## LOC100784442 – Polyadenylate-binding protein in Glycine max [I1M8P0]

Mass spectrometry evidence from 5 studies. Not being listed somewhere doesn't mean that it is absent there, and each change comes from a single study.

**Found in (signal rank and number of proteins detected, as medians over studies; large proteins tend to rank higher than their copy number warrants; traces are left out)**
leaf	rank 640 of 7200 (1 study)
seed	rank 1100 of 3500 (1 study)
root	rank 1500 of 5500 (1 study)
radicle	rank 1600 of 3100 (1 study)
alternative protein food	rank 2900 of 4300 (1 study)